TCEA2, Transcription elongation factor A protein 2, Homo sapiens [Q15560]

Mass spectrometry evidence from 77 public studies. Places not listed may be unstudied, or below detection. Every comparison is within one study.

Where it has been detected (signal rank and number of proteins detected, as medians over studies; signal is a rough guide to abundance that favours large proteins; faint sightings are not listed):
- trophectoderm-like cells	no. 1200 of 8600 (1 study)
- lymphoma cell lines	no. 1400 of 9100 (1 study)
- MO3.13 cells	no. 720 of 1700 (1 study)
- SEM cells	no. 2400 of 8100 (1 study)
- NCI-H2030 cells	no. 2300 of 6200 (1 study)
- HT-29 cells	no. 2900 of 9400 (2 studies, 65 to 5800)
- differentiated neurons	no. 2100 of 3200 (1 study)
- MDA-MB-231 cells	no. 3000 of 5700 (4 studies, 2000 to 3700)
- neuroepithelial stem cells	no. 2200 of 3200 (1 study)
- iPSC-derived dopaminergic neurons	no. 3800 of 8800 (1 study)
- cerebral organoids	no. 3200 of 6100 (1 study)
- CD4+ T cells	no. 3700 of 7700 (1 study)
- aortic smooth muscle cells	no. 3200 of 5300 (1 study)
- MCF7 cells	no. 4000 of 8000 (2 studies, 2600 to 5400)
- induced neurons	no. 4100 of 7600 (1 study)
- HAP1 cells	no. 3900 of 6600 (2 studies, 3800 to 4000)
- iPSC-derived neurons	no. 4500 of 8200 (2 studies, 3500 to 5600)
- iPSC-derived midbrain progenitor cells	no. 4200 of 6700 (1 study)
- differentiated neural progenitor cells	no. 3900 of 5900 (1 study)
- medulloblastoma	no. 4800 of 8200 (1 study)
- medulloblastoma tumor	no. 4900 of 8300 (1 study)
- prostate cancer cells	no. 5000 of 8400 (2 studies, 3200 to 6700)
- fibroblasts	no. 4700 of 7300 (1 study)
- fibroblasts (Homo sapiens with Murine respirovirus)	no. 4700 of 7300 (1 study)
- SH-SY5Y cells	no. 5100 of 8700 (7 studies, 2500 to 6100)
- induced pluripotent stem cells	no. 4900 of 8000 (5 studies, 4400 to 6500)
- embryoid bodies	no. 4800 of 7200 (1 study)
- iPSC-derived neural cells	no. 5100 of 8300 (1 study)
- KCNR cells	no. 5500 of 8700 (1 study)
- Mast97 cells	no. 5600 of 8700 (1 study)
- SW620 cells	no. 5300 of 7900 (1 study)
- iPSC-derived cardiomyocytes	no. 6200 of 11000 (1 study)
- MAST109 cells	no. 5700 of 8700 (1 study)
- PSN1 cells	no. 5800 of 8900 (1 study)
- MDA-MB-468 cells	no. 7300 of 11000 (1 study)

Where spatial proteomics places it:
- nucleus	NCI-H1568 cells, NCI-H1975 cells, NCI-H2009 cells, NCI-H727 cells, Flp-In 293 cells, iNeurons
- nucleosol	HCC827 cells, MCF7 cells, NCI-H322 cells

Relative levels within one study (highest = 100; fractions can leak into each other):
- biliary tract cancer cell lines 100, endometrium cancer cell lines 70, lung cancer cell lines 70, central nervous system cancer cell lines 69, down to large intestine cancer cell lines 29
- MCF7 cells 100, HCC1187 cells 62, HCC70 cells 58, HCC1569 cells 53, down to HCC1954 cells 37
- MDA-MB-157 cells 100, MCF7 cells 75, HCC1143 cells 69, HCC1419 cells 58, down to CAL-51 cells 33
- NALL-1 cells 100, 380 cells 93, MOLT-3 cells 84, CCRF-CEM cells 83, down to HPB-ALL cells 20
- HepG2 cells 100, SNU-182 cells 87, HLE cells 86, PH5CH hepatocytes 85, down to SNU-387 cells 39
- PH5CH-LTm cells 100, PH5CM-LTb1 cells 94, HepG2 cells 74, SNU-182 cells 65, down to SNU-387 cells 29

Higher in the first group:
- human ASC/TERT1 adipose-derived mesenchymal stem cells carrying an empty vector; osteogenic induction for 14 days vs growth medium (day 0), mock control cells: 2.6-fold (n=3)
- 10-week cortical organoids differentiated from human induced pluripotent stem cells vs human induced pluripotent stem cells (UCLiOO017-A-1 line); cortical organoids (IDMA medium) vs undifferentiated iPSCs: quantified only in IDMA organoid (n=3)
- cultured human cells (FamC set); Torin vs DMSO: 1.4-fold (n=4)
- embryoid bodies differentiated from human hi12 iPSCs vs human hi12 induced pluripotent stem cells; embryoid bodies vs iPSCs: 2.3-fold (n=3)
- H9 human embryonic stem cells differentiating into induced neurons by NGN2 induction; day 2 vs day 0 of neuronal differentiation: 2.2-fold (n=2)
- H9 human embryonic stem cells differentiating into induced neurons by NGN2 induction; day 4 vs day 0 of neuronal differentiation: 2.2-fold (n=2)
- H9 human embryonic stem cells differentiating into induced neurons by NGN2 induction; day 6 vs day 0 of neuronal differentiation: 2.5-fold (n=2)
- H9 human embryonic stem cells differentiating into induced neurons by NGN2 induction; day 8 vs day 0 of neuronal differentiation: 1.7-fold (n=2); this study has 2 more such comparisons
- human iPSC-derived cells carrying doxycycline-inducible NGN2, cultured feeder-free; day 7 of neuronal induction vs undifferentiated iPSCs: 1.6-fold (n=3)
- human induced pluripotent stem cells 201B7 vs human dermal fibroblasts HDF1388 in culture; iPSC 201B7 vs parental dermal fibroblasts: quantified only in iPSC (n=3)
- human KOLF2.1J iPSCs differentiated into neurons in culture; day 3 of neuronal differentiation vs undifferentiated iPSCs: 2-fold (n=5)
- human KOLF2.1J iPSCs differentiated into neurons in culture; day 10 of neuronal differentiation vs undifferentiated iPSCs: 1.9-fold (n=5)
- human KOLF2.1J iPSCs differentiated into neurons in culture; day 14 of neuronal differentiation vs undifferentiated iPSCs: 1.7-fold (n=5)
- human KOLF2.1J iPSCs differentiated into neurons in culture; day 21 of neuronal differentiation vs undifferentiated iPSCs: 1.6-fold (n=5)
- human KOLF2.1J iPSCs differentiated into neurons in culture; day 28 of neuronal differentiation vs undifferentiated iPSCs: 1.7-fold (n=5)
- human Ff-I01 iPSCs differentiated into hepatocyte-like cells in 2D culture; day 7 of differentiation vs day 0 iPSCs: 1.6-fold (n=3)
- human Ff-I01 iPSCs differentiated into hepatocyte-like cells in 2D culture; day 9 of differentiation vs day 0 iPSCs: 1.5-fold (n=3)
- immortalized human KM155C25 skeletal muscle satellite cells; differentiation day 2 (48 h) vs proliferating myoblasts (day -1): 1.5-fold (n=3)
- early-stage non-small cell lung cancer tumours; large cell neuroendocrine carcinoma vs adenocarcinoma: 1.3-fold (n=10)
- human MCF7 breast cancer cells; long-term estrogen-deprived (LTED) cells in their own estrogen-free medium vs parental cells in normal medium: 1.7-fold (n=3)
- human MCF7 breast cancer cells; long-term estrogen deprivation vs parental regular medium: 1.9-fold (n=3)
- human MDA-MB-231 breast cancer cells; CD44 siRNA knockdown vs control: 1.5-fold (n=3)
- human MDA-MB-231 triple-negative breast cancer cells; TR-57 (150 nM, 48 h) vs DMSO vehicle: 1.8-fold (n=11)
- human NCI-H1944 lung adenocarcinoma cells; IFN-γ (48 h) vs no IFN-γ, both with negative control siRNA: 1.6-fold (n=3)
- human NCI-H1944 lung adenocarcinoma cells; IFN-γ (48 h) vs no IFN-γ, both with PTP4A1 siRNA: 1.3-fold (n=3)
- human OCI-Ly18 diffuse large B cell lymphoma cells; EZH2 inhibitor vs DMSO: 1.6-fold (n=4)
- human OCI-Ly18 diffuse large B cell lymphoma cells; DOT1L inhibitor plus EZH2 inhibitor vs DMSO: 1.9-fold (n=4)
- human ReNcell neural stem cells differentiated into neurons; day 3 vs day 0 of neuronal induction, 2D culture: 2.6-fold (n=2)
- human ReNcell neural stem cells differentiated into neurons; day 8 vs day 0 of neuronal induction, 2D culture: 1.7-fold (n=2)
- human ReNcell neural stem cells differentiated into neurons; day 18 vs day 0 of neuronal induction, 2D culture: 2.4-fold (n=2)
- human SH-SY5Y neuroblastoma cells; differentiated vs undifferentiated, wild type: 1.8-fold (n=3)
- human SW620 colorectal adenocarcinoma cells vs human SW480 colorectal adenocarcinoma cells; SW620 vs SW480 cells: 1.3-fold (n=3)

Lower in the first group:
- human A549 cells; influenza A virus infection (18 h) vs mock: 1.6-fold (n=3)
- primary B cells isolated from human peripheral blood and cultured; EBV infection (2 days) vs uninfected: 1.8-fold (n=3)
- cultured human cells (FamC set); Torin plus ATR inhibitor vs Torin alone: 1.6-fold (n=4)
- cultured human cells (FamB set); Torin plus ATR inhibitor vs Torin alone: 1.5-fold (n=4)
- human HEK293 cells; BI03058451 (1 µM, 24 h) vs DMSO: 1.9-fold (n=3)
- human HEK293 cells; cycloheximide (100 µg/ml, 24 h) vs DMSO: 1.9-fold (n=3)
- human HEK293 cells; CC-885 (1 µM, 24 h) vs DMSO: 1.8-fold (n=3)
- human HEK293T cells; abasic-modified miR-34a vs negative control siRNA: 1.3-fold (n=5)
- human HFFF-TERT fibroblasts; vaccinia virus 18 h vs 18 h mock: 1.7-fold (n=3)
- human iPSC-derived cardiomyocytes; day 60 vs day 5 of maturation, cTnC D65A mutant: quantified only in D65A day 5 (n=3)
- human iPSC-derived endothelial cells vs human induced pluripotent stem cells; iPSC-derived endothelial cells (day 21) vs undifferentiated iPSCs: 4.6-fold (n=3)
- human induced pluripotent stem cells differentiated into keratinocytes in culture; day 17 of differentiation vs day 0: 2.1-fold (n=5)
- human Ff-I01 iPSCs differentiated into hepatocyte-like cells in 2D culture; day 13 of differentiation vs day 0 iPSCs: 1.5-fold (n=3)
- human Ff-I01 iPSCs differentiated into hepatocyte-like cells in 2D culture; day 17 of differentiation vs day 0 iPSCs: 3.7-fold (n=2)
- human Ff-I01 iPSCs differentiated into hepatocyte-like cells in 2D culture; day 21 of differentiation vs day 0 iPSCs: 3.5-fold (n=3)
- human MCF7 breast cancer cells; tamoxifen-resistant (TAMR) vs parental, both serum-starved and unstimulated: 1.8-fold (n=3)
- pancreatic cells differentiated in vitro from human embryonic stem cell line HUES8; day 59 duct-like organoids vs day 13 pancreatic progenitors: 2.9-fold (n=3)
- human ReNcell neural stem cells differentiated into neurons; day 8 vs day 0 of neuronal induction, 3D culture: 1.3-fold (n=2)
- human ReNcell neural stem cells differentiated into neurons; day 18 vs day 0 of neuronal induction, 3D culture: 2.1-fold (n=2)
- human naive pluripotent stem cells differentiated in 2D culture toward trophectoderm; 2% DMSO vs N2B27 medium without DMSO: 2.4-fold
- human U251 glioblastoma cells under continuous temozolomide treatment; temozolomide for 6 days vs untreated: 1.5-fold (n=5)
- human UM-Chor1 chordoma cells expressing Cas9; TBXT-inhibiting DARPin D4 vs control DARPin E3_5, both with IGFBP3 knockout: 2.6-fold (n=3)
- human VCaP prostate cancer cells after 2 days in hormone-deprived medium; 1 nM R1881 for 28 h vs DMSO: 1.8-fold (n=3)

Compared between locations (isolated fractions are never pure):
- Homo sapiens; immortalized HCMEC/D3 cells vs primary HBMVEC: 1.5-fold higher (n=3)
- human neural stem cells; nucleus vs whole cell input: 1.7-fold higher (n=4)
- human neural stem cells; nucleus vs cytosol: 1.6-fold higher (n=4)